## Protein content of striatal synaptosomes from wild-type adult mice [1-372 of 7812]

Synaptosomes are resealed nerve terminals obtained by homogenizing brain tissue and collecting the pellet that sediments at moderate centrifugal force. Here they were prepared from the striatum of wild-type mice aged about three months, using a commercial extraction reagent, a low-speed clearing spin and then a 15,000 × g spin. The striatum is a forebrain region rich in dopaminergic input and in medium spiny neurons. These animals served as controls for a study of mice lacking RAB12, a small GTPase that is phosphorylated by the Parkinson's disease kinase LRRK2.

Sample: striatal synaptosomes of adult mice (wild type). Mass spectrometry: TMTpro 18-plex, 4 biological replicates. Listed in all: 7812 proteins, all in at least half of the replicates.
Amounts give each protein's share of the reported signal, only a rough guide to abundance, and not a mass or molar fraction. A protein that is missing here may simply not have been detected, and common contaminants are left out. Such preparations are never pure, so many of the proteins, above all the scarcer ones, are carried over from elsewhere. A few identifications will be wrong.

Rank	Gene	Accession	Description	Amount (%)
1	Atp1a3	A0A0G2JGX4	Sodium/potassium-transporting ATPase subunit alpha	0.8
2	Atp1a2	Q6PIE5	Sodium/potassium-transporting ATPase subunit alpha-2	0.7
3	Cnp	P16330	2',3'-cyclic-nucleotide 3'-phosphodiesterase	0.7
4	Atp1a1	Q8VDN2	Sodium/potassium-transporting ATPase subunit alpha-1	0.68
5	Plp1	P60202	Myelin proteolipid protein	0.67
6	Tuba1c	P68373	Tubulin alpha-1C chain	0.62
7	Tuba1a	P68369	Tubulin alpha-1A chain	0.62
8	Tuba1b	P05213	Tubulin alpha-1B chain	0.62
9	Tubb2b	Q9CWF2	Tubulin beta-2B chain	0.56
10	Tubb2a	Q7TMM9	Tubulin beta-2A chain	0.56
11	Slc25a3	Q8VEM8	Solute carrier family 25 member 3	0.55
12	Atp5f1b	P56480	ATP synthase F(1) complex catalytic subunit beta, mitochondrial	0.55
13	Vdac1	Q60932	Non-selective voltage-gated ion channel VDAC1	0.52
14	Tuba3a	P05214	Tubulin alpha-3 chain	0.52
15	Tubb4b	P68372	Tubulin beta-4B chain	0.52
16	Tubb4a	Q9D6F9	Tubulin beta-4A chain	0.51
17	Tubb6	Q922F4	Tubulin beta-6 chain	0.51
18	Tuba4a	P68368	Tubulin alpha-4A chain	0.51
19	Tubb3	Q9ERD7	Tubulin beta-3 chain	0.51
20	Mdh2	P08249	Malate dehydrogenase, mitochondrial	0.51
21	Sptan1	A3KGU9	Spectrin alpha chain, non-erythrocytic 1	0.5
22	Tubb5	P99024	Tubulin beta-5 chain	0.5
23	Slc25a5	P51881	ADP/ATP translocase 2	0.5
24	Cltc	Q68FD5	Clathrin heavy chain 1	0.49
25	Stx1b	P61264	Syntaxin-1B	0.48
26	Tuba8	Q9JJZ2	Tubulin alpha-8 chain	0.47
27	Syt1	P46096	Synaptotagmin-1	0.47
28	Pdhb	Q9D051	Pyruvate dehydrogenase E1 component subunit beta, mitochondrial	0.46
29	Slc25a4	P48962	ADP/ATP translocase 1	0.46
30	Atp1b1	P14094	Sodium/potassium-transporting ATPase subunit beta-1	0.44
31	Pkm	P52480	Pyruvate kinase PKM	0.44
32	Ywhaz	P63101	14-3-3 protein zeta/delta	0.43
33	Stxbp1	O08599	Syntaxin-binding protein 1	0.41
34	Actbl2	Q8BFZ3	Beta-actin-like protein 2	0.4
35	Atp5f1a	Q03265	ATP synthase F(1) complex subunit alpha, mitochondrial	0.4
36	Ywhae	P62259	14-3-3 protein epsilon	0.4
37	Actb	P60710	Actin, cytoplasmic 1	0.4
38	Ywhab	Q9CQV8	14-3-3 protein beta/alpha	0.38
39	Ywhag	P61982	14-3-3 protein gamma	0.38
40	Gapdh	P16858	Glyceraldehyde-3-phosphate dehydrogenase	0.38
41	Syn1	O88935	Synapsin-1	0.38
42	Tubal3	Q3UX10	Tubulin alpha chain-like 3	0.38
43	Ywhah	P68510	14-3-3 protein eta	0.37
44	Ywhaq	P68254	14-3-3 protein theta	0.37
45	Vdac2	Q60930	Non-selective voltage-gated ion channel VDAC2	0.37
46	Ppia	P17742	Peptidyl-prolyl cis-trans isomerase A	0.36
47	Tubb1	A2AQ07	Tubulin beta-1 chain	0.35
48	Hspa8	P63017	Heat shock cognate 71 kDa protein	0.35
49	Syt2	P46097	Synaptotagmin-2	0.35
50	Slc25a31	Q3V132	ADP/ATP translocase 4	0.35
51	Cs	Q9CZU6	Citrate synthase, mitochondrial	0.35
52	Hspa2	P17156	Heat shock-related 70 kDa protein 2	0.34
53	Got2	P05202	Aspartate aminotransferase, mitochondrial	0.33
54	Q8BWN0	Q8BWN0	14_3_3 domain-containing protein	0.32
55	Camk2a	F8WIS9	Calcium/calmodulin-dependent protein kinase	0.31
56	Nsf	P46460	Vesicle-fusing ATPase	0.3
57	Gnb2	P62880	Guanine nucleotide-binding protein G(I)/G(S)/G(T) subunit beta-2	0.3
58	Gnb4	P29387	Guanine nucleotide-binding protein subunit beta-4	0.3
59	Gnb1	P62874	Guanine nucleotide-binding protein G(I)/G(S)/G(T) subunit beta-1	0.29
60	Syp	Q62277	Synaptophysin	0.29
61	Mbp	P04370	Myelin basic protein	0.29
62	uc009slr.2	uc009slr.2		0.29
63	Ckb	Q04447	Creatine kinase B-type	0.28
64	Gnas	Q6R0H7	Guanine nucleotide-binding protein G(s) subunit alpha isoforms XLas	0.28
65	Gnal	Q8CGK7	Guanine nucleotide-binding protein G(olf) subunit alpha	0.27
66	Vdac3	Q5EBQ0	Voltage-dependent anion-selective channel protein 3	0.26
67	Camk2g	A0A2I3BQP6	Calcium/calmodulin-dependent protein kinase	0.26
68	Aldoa	A6ZI44	Fructose-bisphosphate aldolase	0.26
69	Slc1a2	P43006	Excitatory amino acid transporter 2	0.26
70	Camk2b	P28652	Calcium/calmodulin-dependent protein kinase type II subunit beta	0.26
71	Syn2	Q64332	Synapsin-2	0.25
72	Dpysl2	O08553	Dihydropyrimidinase-related protein 2	0.25
73	Dnm1	P39053	Dynamin-1	0.25
74	Ldhb	P16125	L-lactate dehydrogenase B chain	0.25
75	Cracdl	E9Q3M9	Capping protein-inhibiting regulator of actin-like	0.25
76	Gnao1	P18872	Guanine nucleotide-binding protein G(o) subunit alpha	0.25
77	Dnm3	Q8BZ98	Dynamin-3	0.25
78	Prdx5	P99029	Peroxiredoxin-5, mitochondrial	0.24
79	Pgk1	P09411	Phosphoglycerate kinase 1	0.24
80	Acat1	Q8QZT1	Acetyl-CoA acetyltransferase, mitochondrial	0.24
81	Calm1	P0DP26	Calmodulin-1	0.24
82	Aco2	Q99KI0	Aconitate hydratase, mitochondrial	0.24
83	Mdh1	P14152	Malate dehydrogenase, cytoplasmic	0.24
84	3000002C10Rik	Q8CEV2	Gp_dh_C domain-containing protein	0.24
85	Ap2b1	Q9DBG3	AP-2 complex subunit beta	0.23
86	Ckmt1	P30275	Creatine kinase U-type, mitochondrial	0.22
87	Hspd1	P63038	60 kDa heat shock protein, mitochondrial	0.22
88	Camk2d	Q6PHZ2	Calcium/calmodulin-dependent protein kinase type II subunit delta	0.22
89	Uqcrc1	Q9CZ13	Cytochrome b-c1 complex subunit 1, mitochondrial	0.22
90	Sucla2	Q9Z2I9	Succinate--CoA ligase [ADP-forming] subunit beta, mitochondrial	0.21
91	Septin4	P28661	Septin-4	0.21
92	Prkar2a	Q8K1M3	Protein kinase, cAMP dependent regulatory, type II alpha	0.2
93	Eno1	P17182	Alpha-enolase	0.2
94	Prkar2b	P31324	cAMP-dependent protein kinase type II-beta regulatory subunit	0.2
95	Ldha	P06151	L-lactate dehydrogenase A chain	0.2
96	Tpi1	P17751	Triosephosphate isomerase	0.2
97	Vav2	Q60992	Guanine nucleotide exchange factor VAV2	0.2
98	Ndufs1	Q91VD9	NADH-ubiquinone oxidoreductase 75 kDa subunit, mitochondrial	0.2
99	Gnb3	Q61011	Guanine nucleotide-binding protein G(I)/G(S)/G(T) subunit beta-3	0.19
100	Mtco2	P00405	Cytochrome c oxidase subunit 2	0.19
101	Stx1a	O35526	Syntaxin-1A	0.19
102	Septin14	Q9DA97	Septin-14	0.19
103	Rab15	Q8K386	Ras-related protein Rab-15	0.19
104	Prdx1	P35700	Peroxiredoxin-1	0.19
105	Prdx2	Q61171	Peroxiredoxin-2	0.19
106	Hspa1l	P16627	Heat shock 70 kDa protein 1-like	0.19
107	Atp5pb	Q9CQQ7	ATP synthase peripheral stalk subunit b, mitochondrial	0.19
108	Dld	O08749	Dihydrolipoyl dehydrogenase, mitochondrial	0.18
109	Atp5pd	Q9DCX2	ATP synthase peripheral stalk subunit d, mitochondrial	0.18
110	Kxd1	E9QNP0	60S ribosomal protein L40	0.18
111	Septin3	Q9Z1S5	Neuronal-specific septin-3	0.18
112	Rab1b	Q9D1G1	Ras-related protein Rab-1B	0.18
113	Rab1a	P62821	Ras-related protein Rab-1A	0.18
114	Rps27a	P62983	Ubiquitin-ribosomal protein eS31 fusion protein	0.18
115	Stxbp2	Q64324	Syntaxin-binding protein 2	0.18
116	Hspe1	Q64433	10 kDa heat shock protein, mitochondrial	0.18
117	RP23-163L4	A2APM7	Amino acid transporter	0.18
118	Actr1a	P61164	Alpha-centractin	0.18
119	Tppp	Q7TQD2	Tubulin polymerization-promoting protein	0.17
120	Septin6	Q9R1T4	Septin-6	0.17
121	Ina	P46660	Alpha-internexin	0.17
122	Cycs	P62897	Cytochrome c, somatic	0.17
123	Cend1	Q9JKC6	Cell cycle exit and neuronal differentiation protein 1	0.17
124	Hbbt1	A8DUK2	Beta-globin	0.17
125	Rab3c	P62823	Ras-related protein Rab-3C	0.17
126	Hspa1a	Q61696	Heat shock 70 kDa protein 1A	0.17
127	Hspa5	P20029	Endoplasmic reticulum chaperone BiP	0.17
128	Hbb-b1	P02088	Hemoglobin subunit beta-1	0.17
129	Cfl1	P18760	Cofilin-1	0.17
130	Gatd3	Q9D172	Glutamine amidotransferase-like class 1 domain-containing protein 3, mitochondrial	0.16
131	Glul	P15105	Glutamine synthetase	0.16
132	Hk1	P17710	Hexokinase-1	0.16
133	Gpm6b	P35803	Neuronal membrane glycoprotein M6-b	0.16
134	Dlat	Q8BMF4	Dihydrolipoyllysine-residue acetyltransferase component of pyruvate dehydrogenase complex, mitochondrial	0.16
135	Pdha1	P35486	Pyruvate dehydrogenase E1 component subunit alpha, somatic form, mitochondrial	0.15
136	Ap2a1	P17426	AP-2 complex subunit alpha-1	0.15
137	Rab3d	P35276	Ras-related protein Rab-3D	0.15
138	Mog	Q61885	Myelin-oligodendrocyte glycoprotein	0.15
139	Sptbn1	Q62261	Spectrin beta chain, non-erythrocytic 1	0.15
140	Mapt	A2A5Y6	Microtubule-associated protein	0.15
141	Ncam1	P13595	Neural cell adhesion molecule 1	0.15
142	Aldoc	P05063	Fructose-bisphosphate aldolase C	0.15
143	Atp6v1e1	P50518	V-type proton ATPase subunit E 1	0.15
144	Prdx6	Q6A0D0	MKIAA0106 protein	0.15
145	Hsp90ab1	P11499	Heat shock protein HSP 90-beta	0.15
146	Ndufs3	Q9DCT2	NADH dehydrogenase [ubiquinone] iron-sulfur protein 3, mitochondrial	0.15
147	Synpr	Q8BGN8	Synaptoporin	0.14
148	uc008zsq.3	uc008zsq.3		0.14
149	Gap43	P06837	Neuromodulin	0.14
150	Basp1	Q91XV3	Brain acid soluble protein 1	0.14
151	Stx2	Q00262	Syntaxin-2	0.14
152	Slc25a11	Q9CR62	Mitochondrial 2-oxoglutarate/malate carrier protein	0.14
153	Q3U452	Q3U452	ATP synthase subunit alpha	0.14
154	Elmo1	Q8BPU7	Engulfment and cell motility protein 1	0.14
155	Krt18	P05784	Keratin, type I cytoskeletal 18	0.14
156	Atp2b4	Q6Q477	Plasma membrane calcium-transporting ATPase 4	0.14
157	Atp2b1	G5E829	Plasma membrane calcium-transporting ATPase 1	0.13
158	Phb1	P67778	Prohibitin 1	0.13
159	Ylpm1	D3YWX2	YLP motif-containing protein 1	0.13
160	Hspa9	P38647	Stress-70 protein, mitochondrial	0.13
161	Idh3a	Q9D6R2	Isocitrate dehydrogenase [NAD] subunit alpha, mitochondrial	0.13
162	Rab3a	P63011	Ras-related protein Rab-3A	0.13
163	Ap2a2	P17427	AP-2 complex subunit alpha-2	0.13
164	Ank2	Q8C8R3	Ankyrin-2	0.13
165	Atp2b3	A2ALL9	Calcium-transporting ATPase	0.13
166	Abat	P61922	4-aminobutyrate aminotransferase, mitochondrial	0.13
167	Ndufs4	Q9CXZ1	NADH dehydrogenase [ubiquinone] iron-sulfur protein 4, mitochondrial	0.13
168	Sirt2	Q8VDQ8	NAD-dependent protein deacetylase sirtuin-2	0.12
169	Cox5b	P19536	Cytochrome c oxidase subunit 5B, mitochondrial	0.12
170	Eno2	P17183	Gamma-enolase	0.12
171	Dnm2	P39054	Dynamin-2	0.12
172	Sh3gl2	Q62420	Endophilin-A1	0.12
173	Cox4i1	P19783	Cytochrome c oxidase subunit 4 isoform 1, mitochondrial	0.12
174	Gpi	P06745	Glucose-6-phosphate isomerase	0.12
175	Ppp3ca	P63328	Protein phosphatase 3 catalytic subunit alpha	0.12
176	Atp2b2	Q9R0K7	Plasma membrane calcium-transporting ATPase 2	0.12
177	Krt19	P19001	Keratin, type I cytoskeletal 19	0.12
178	Glud1	P26443	Glutamate dehydrogenase 1, mitochondrial	0.12
179	Snca	O55042	Alpha-synuclein	0.12
180	Ogdh	Q60597	2-oxoglutarate dehydrogenase complex component E1	0.12
181	Dlst	Q9D2G2	Dihydrolipoyllysine-residue succinyltransferase component of 2-oxoglutarate dehydrogenase complex, mitochondrial	0.11
182	Tnr	Q8BYI9	Tenascin-R	0.11
183	Septin7	E9Q1G8	Septin-7	0.11
184	Aqp4	P55088	Aquaporin-4	0.11
185	Eno3	P21550	Beta-enolase	0.11
186	Vsnl1	P62761	Visinin-like protein 1	0.11
187	Gdi1	P50396	Rab GDP dissociation inhibitor alpha	0.11
188	Slc25a12	Q8BH59	Electrogenic aspartate/glutamate antiporter SLC25A12, mitochondrial	0.11
189	Rtn1	Q8K0T0	Reticulon-1	0.11
190	Cox5a	P12787	Cytochrome c oxidase subunit 5A, mitochondrial	0.11
191	Cpne8	Q9DC53	Copine-8	0.11
192	Uchl1	Q9R0P9	Ubiquitin carboxyl-terminal hydrolase isozyme L1	0.11
193	Cpne9	Q1RLL3	Copine-9	0.11
194	Acot7	Q91V12	Cytosolic acyl coenzyme A thioester hydrolase	0.11
195	Slc4a4	E9Q8N8	Anion exchange protein	0.11
196	Map6	Q7TSJ2	Microtubule-associated protein 6	0.11
197	Hsp90aa1	P07901	Heat shock protein HSP 90-alpha	0.11
198	Cpne5	Q8JZW4	Copine-5	0.11
199	Idh3b	Q91VA7	Isocitrate dehydrogenase	0.11
200	Gpm6a	P35802	Neuronal membrane glycoprotein M6-a	0.11
201	Septin11	Q8C1B7	Septin-11	0.11
202	Atp6v1a	P50516	V-type proton ATPase catalytic subunit A	0.11
203	Ogdhl	B2RXT3	Ogdhl protein	0.11
204	Cox6b1	P56391	Cytochrome c oxidase subunit 6B1	0.1
205	Cadps	Q80TJ1	Calcium-dependent secretion activator 1	0.1
206	Sdha	Q8K2B3	Succinate dehydrogenase [ubiquinone] flavoprotein subunit, mitochondrial	0.1
207	Atp6v0a1	Q9Z1G4	V-type proton ATPase 116 kDa subunit a 1	0.1
208	Sptbn2	Q68FG2	Spectrin beta chain	0.1
209	Dpysl3	E9PWE8	Dihydropyrimidinase-related protein 3	0.1
210	Csl	Q9DAM4	Citrate synthase	0.1
211	Uqcrc2	Q9DB77	Cytochrome b-c1 complex subunit 2, mitochondrial	0.1
212	Atp5po	Q9DB20	ATP synthase peripheral stalk subunit OSCP, mitochondrial	0.1
213	Uqcrb	Q9D855	Cytochrome b-c1 complex subunit 7	0.1
214	Tomm70	Q9CZW5	Mitochondrial import receptor subunit TOM70	0.1
215	Gdi2	Q61598	Rab GDP dissociation inhibitor beta	0.1
216	Pebp1	P70296	Phosphatidylethanolamine-binding protein 1	0.1
217	Rac1	P63001	Ras-related C3 botulinum toxin substrate 1	0.099
218	Epb41l3	A0A5F8MPR1	Band 4.1-like protein 3	0.099
219	Rac2	Q05144	Ras-related C3 botulinum toxin substrate 2	0.099
220	Ndufb5	Q9CQH3	NADH dehydrogenase [ubiquinone] 1 beta subcomplex subunit 5, mitochondrial	0.099
221	Dync1h1	Q9JHU4	Cytoplasmic dynein 1 heavy chain 1	0.099
222	Nefm	P08553	Neurofilament medium polypeptide	0.099
223	Prdx3	P20108	Thioredoxin-dependent peroxide reductase, mitochondrial	0.098
224	Atp5if1	O35143	ATPase inhibitor, mitochondrial	0.098
225	Ppp2r1a	Q76MZ3	Serine/threonine-protein phosphatase 2A 65 kDa regulatory subunit A alpha isoform	0.096
226	Atp6v0d1	P51863	V-type proton ATPase subunit d 1	0.096
227	Ppp3cc	P48455	Serine/threonine-protein phosphatase 2B catalytic subunit gamma isoform	0.095
228	Eef1a1	P10126	Elongation factor 1-alpha 1	0.094
229	Rab3b	Q9CZT8	Ras-related protein Rab-3B	0.094
230	Sncb	Q91ZZ3	Beta-synuclein	0.094
231	Thy1	P01831	Thy-1 membrane glycoprotein	0.094
232	Cox6c	Q9CPQ1	Cytochrome c oxidase subunit 6C	0.093
233	Pfkp	Q9WUA3	ATP-dependent 6-phosphofructokinase, platelet type	0.093
234	Ap2m1	P84091	AP-2 complex subunit mu	0.092
235	Uqcrfs1	Q9CR68	Cytochrome b-c1 complex subunit Rieske, mitochondrial	0.092
236	Cand1	Q6ZQ38	Cullin-associated NEDD8-dissociated protein 1	0.092
237	Adcy5	P84309	Adenylate cyclase type 5	0.092
238	Napg	Q9CWZ7	Gamma-soluble NSF attachment protein	0.091
239	Map1a	Q9QYR6	Microtubule-associated protein 1A	0.091
240	Sod2	P09671	Superoxide dismutase [Mn], mitochondrial	0.09
241	Slc12a5	Q91V14	Solute carrier family 12 member 5	0.09
242	Eef1a2	P62631	Elongation factor 1-alpha 2	0.09
243	Sv2b	Q8BG39	Synaptic vesicle glycoprotein 2B	0.089
244	Immt	Q8CAQ8	MICOS complex subunit Mic60	0.089
245	Snap91	E9Q9A3	Clathrin coat assembly protein AP180	0.089
246	Pfkm	P47857	ATP-dependent 6-phosphofructokinase, muscle type	0.088
247	Ppp3cb	A0A6B9EQU3	Serine/threonine-protein phosphatase	0.088
248	Ndufa10	Q99LC3	NADH dehydrogenase [ubiquinone] 1 alpha subcomplex subunit 10, mitochondrial	0.088
249	Crmp1	Q6P1J1	Crmp1 protein	0.088
250	Sdhb	Q9CQA3	Succinate dehydrogenase [ubiquinone] iron-sulfur subunit, mitochondrial	0.087
251	Uba1	Q02053	Ubiquitin-like modifier-activating enzyme 1	0.087
252	Gm5478	A0A2R8VHP3	Predicted pseudogene 5478	0.086
253	Opa1	P58281	Dynamin-like GTPase OPA1, mitochondrial	0.086
254	Ndufa4	Q62425	Cytochrome c oxidase subunit NDUFA4	0.086
255	Ndufs7	Q9DC70	NADH dehydrogenase [ubiquinone] iron-sulfur protein 7, mitochondrial	0.085
256	Gpd2	Q64521	Glycerol-3-phosphate dehydrogenase, mitochondrial	0.085
257	Gls	D3Z7P3	Glutaminase kidney isoform, mitochondrial	0.084
258	Rala	P63321	Ras-related protein Ral-A	0.084
259	Cdc42	P60766	Cell division control protein 42 homolog	0.084
260	Rab8b	P61028	Ras-related protein Rab-8B	0.083
261	Rab8a	P55258	Ras-related protein Rab-8A	0.082
262	Nckap1	A2AS98	Nck-associated protein 1	0.082
263	Atp6v1b2	P62814	V-type proton ATPase subunit B, brain isoform	0.082
264	Ndufa8	Q9DCJ5	NADH dehydrogenase [ubiquinone] 1 alpha subcomplex subunit 8	0.081
265	Arf2	Q8BSL7	ADP-ribosylation factor 2	0.081
266	Arf3	P61205	ADP-ribosylation factor 3	0.081
267	Arf5	P84084	ADP-ribosylation factor 5	0.081
268	Ncdn	Q9Z0E0	Neurochondrin	0.081
269	Arf4	P61750	ADP-ribosylation factor 4	0.08
270	Tkt	P40142	Transketolase	0.079
271	Ap1b1	O35643	AP-1 complex subunit beta-1	0.079
272	Vcp	Q01853	Transitional endoplasmic reticulum ATPase	0.079
273	Synj1	Q8CHC4	Synaptojanin-1	0.079
274	Prdx4	O08807	Peroxiredoxin-4	0.079
275	Pklr	P53657	Pyruvate kinase PKLR	0.079
276	Pfkl	P12382	ATP-dependent 6-phosphofructokinase, liver type	0.078
277	Uqcrc1	Uqcrc1_N221S		0.078
278	Slc1a3	P56564	Excitatory amino acid transporter 1	0.078
279	Tufm	Q8BFR5	Elongation factor Tu, mitochondrial	0.077
280	Ppp2r1b	Q7TNP2	Serine/threonine-protein phosphatase 2A 65 kDa regulatory subunit A beta isoform	0.077
281	Slc6a11	P31650	Sodium- and chloride-dependent GABA transporter 3	0.077
282	Anxa6	P14824	Annexin A6	0.077
283	Got1	P05201	Aspartate aminotransferase, cytoplasmic	0.076
284	Nefl	P08551	Neurofilament light polypeptide	0.076
285	Ndufs2	Q91WD5	NADH dehydrogenase [ubiquinone] iron-sulfur protein 2, mitochondrial	0.076
286	Atp5mf	P56135	ATP synthase F(0) complex subunit f, mitochondrial	0.076
287	Hk2	O08528	Hexokinase-2	0.076
288	Spta1	P08032	Spectrin alpha chain, erythrocytic 1	0.076
289	Maoa	Q64133	Amine oxidase [flavin-containing] A	0.076
290	Hpcal4	Q8BGZ1	Hippocalcin-like protein 4	0.076
291	Atp5f1e	P56382	ATP synthase F(1) complex subunit epsilon, mitochondrial	0.075
292	Glo1	Q9CPU0	Lactoylglutathione lyase	0.075
293	Bin1	O08539	Myc box-dependent-interacting protein 1	0.074
294	Cfl2	P45591	Cofilin-2	0.074
295	Pacsin1	Q61644	Protein kinase C and casein kinase substrate in neurons protein 1	0.074
296	Map1b	P14873	Microtubule-associated protein 1B	0.073
297	Snap25	P60879	Synaptosomal-associated protein 25	0.073
298	Eef1g	Q9D8N0	Elongation factor 1-gamma	0.072
299	Ndufb10	Q9DCS9	NADH dehydrogenase [ubiquinone] 1 beta subcomplex subunit 10	0.072
300	Hpca	P84075	Neuron-specific calcium-binding protein hippocalcin	0.071
301	Atp5f1d	Q9D3D9	ATP synthase F(1) complex subunit delta, mitochondrial	0.071
302	Mtarc2	Q922Q1	Mitochondrial amidoxime reducing component 2	0.071
303	Ncald	Q91X97	Neurocalcin-delta	0.07
304	Cldn11	Q60771	Claudin-11	0.07
305	Scn4b	Q7M729	Sodium channel regulatory subunit beta-4	0.07
306	Ndufa6	Q9CQZ5	NADH dehydrogenase [ubiquinone] 1 alpha subcomplex subunit 6	0.069
307	Dnajc5	P60904	DnaJ homolog subfamily C member 5	0.069
308	Mpc2	Q9D023	Mitochondrial pyruvate carrier 2	0.069
309	Cadm3	Q99N28	Cell adhesion molecule 3	0.069
310	Calb2	Q08331	Calretinin	0.068
311	Napb	P28663	Beta-soluble NSF attachment protein	0.067
312	Cntn1	P12960	Contactin-1	0.067
313	Gng2	P63213	Guanine nucleotide-binding protein G(I)/G(S)/G(O) subunit gamma-2	0.066
314	Septin8	B1AQZ0	Septin-8	0.066
315	Gm12728	V9GXC1	Peptidyl-prolyl cis-trans isomerase	0.066
316	Septin5	A0A338P769	Septin-5	0.066
317	Prkacb	P68181	cAMP-dependent protein kinase catalytic subunit beta	0.066
318	Ndufa9	Q9DC69	NADH dehydrogenase [ubiquinone] 1 alpha subcomplex subunit 9, mitochondrial	0.066
319	Nptn	P97300	Neuroplastin	0.065
320	Atp6v1b1	Q91YH6	V-type proton ATPase subunit B, kidney isoform	0.065
321	Gda	Q9R111	Guanine deaminase	0.065
322	Hspa12a	Q8K0U4	Heat shock 70 kDa protein 12A	0.065
323	Gna14	P30677	Guanine nucleotide-binding protein subunit alpha-14	0.064
324	Sptbn4	E9PX29	Spectrin beta chain	0.064
325	Picalm	Q7M6Y3	Phosphatidylinositol-binding clathrin assembly protein	0.064
326	Letm1	Q9Z2I0	Mitochondrial proton/calcium exchanger protein	0.063
327	Dynll2	Q9D0M5	Dynein light chain 2, cytoplasmic	0.063
328	Lsamp	Q8BLK3	Limbic system-associated membrane protein	0.063
329	Gnaq	P21279	Guanine nucleotide-binding protein G(q) subunit alpha	0.063
330	Atp5a1	D6RJ16	ATP synthase, H+-transporting, mitochondrial F1 complex, alpha subunit 1	0.063
331	Gna11	P21278	Guanine nucleotide-binding protein subunit alpha-11	0.063
332	Ndufv1	Q91YT0	NADH dehydrogenase [ubiquinone] flavoprotein 1, mitochondrial	0.062
333	Rhoa	Q9QUI0	Transforming protein RhoA	0.062
334	Cpne4	Q8BLR2	Copine-4	0.062
335	Prkaca	P05132	cAMP-dependent protein kinase catalytic subunit alpha	0.062
336	Baiap2	Q8BKX1	BAR/IMD domain-containing adapter protein 2	0.062
337	Rhoc	Q62159	Rho-related GTP-binding protein RhoC	0.062
338	Pde1c	A0A5F8MPG4	Phosphodiesterase	0.061
339	Hspa4	Q571M2	Heat shock 70 kDa protein 4	0.061
340	Sepsecs	Q6P6M7	O-phosphoseryl-tRNA(Sec) selenium transferase	0.061
341	Slc25a13	Q9QXX4	Electrogenic aspartate/glutamate antiporter SLC25A13, mitochondrial	0.061
342	Cpne6	Q9Z140	Copine-6	0.06
343	Pfn1	P62962	Profilin-1	0.06
344	Ctnnb1	Q02248	Catenin beta-1	0.06
345	Syt5	Q9R0N5	Synaptotagmin-5	0.06
346	Atp6v1c1	Q9Z1G3	V-type proton ATPase subunit C 1	0.06
347	Pgam1	Q9DBJ1	Phosphoglycerate mutase 1	0.059
348	Actn2	Q9JI91	Alpha-actinin-2	0.059
349	Atp5o	A0A338P776	ATP synthase subunit O, mitochondrial	0.059
350	Atp1b2	P14231	Sodium/potassium-transporting ATPase subunit beta-2	0.059
351	Aldh5a1	Q8BWF0	Succinate-semialdehyde dehydrogenase, mitochondrial	0.059
352	Rtn3	Q9ES97	Reticulon-3	0.059
353	Ntm	Q99PJ0	Neurotrimin	0.058
354	Negr1	Q80Z24	Neuronal growth regulator 1	0.058
355	Cd47	A0A2R8W6P0	Integrin-associated protein	0.058
356	Arf6	P62331	ADP-ribosylation factor 6	0.058
357	Epha2	Q03145	Ephrin type-A receptor 2	0.058
358	Sptb	B2RX08	Spectrin beta chain	0.058
359	Plcb1	Q9Z1B3	1-phosphatidylinositol 4,5-bisphosphate phosphodiesterase beta-1	0.058
360	Rab5c	P35278	Ras-related protein Rab-5C	0.058
361	Atp2a2	O55143	Sarcoplasmic/endoplasmic reticulum calcium ATPase 2	0.058
362	Gstp1	P19157	Glutathione S-transferase P 1	0.058
363	Ckm	P07310	Creatine kinase M-type	0.058
364	Slc25a22	Q9D6M3	Mitochondrial glutamate carrier 1	0.057
365	Jup	Q02257	Junction plakoglobin	0.057
366	Slc3a2	P10852	Amino acid transporter heavy chain SLC3A2	0.056
367	Pde1b	Q01065	Dual specificity calcium/calmodulin-dependent 3',5'-cyclic nucleotide phosphodiesterase 1B	0.056
368	Bdh1	Q80XN0	D-beta-hydroxybutyrate dehydrogenase, mitochondrial	0.056
369	Rab13	Q9DD03	Ras-related protein Rab-13	0.056
370	Ube2n	P61089	Ubiquitin-conjugating enzyme E2 N	0.056
371	Sv2a	Q9JIS5	Synaptic vesicle glycoprotein 2A	0.055
372	Canx	P35564	Calnexin	0.055

The top of the list combines presynaptic release machinery (syntaxin-1B, synaptotagmin-1, Munc18-1/Stxbp1, synapsin-1) with neuronal Na+/K+-ATPase alpha-3 and mitochondrial carriers and ATP synthase, as expected for nerve terminals that carry their own mitochondria. Myelin proteins PLP1 and CNP also rank highly. This is typical of a crude synaptosome pellet, which co-sediments myelin fragments and free mitochondria. Many tubulin and 14-3-3 isoforms sit at almost identical levels because they share most of their peptides, so their individual ranks are not well resolved.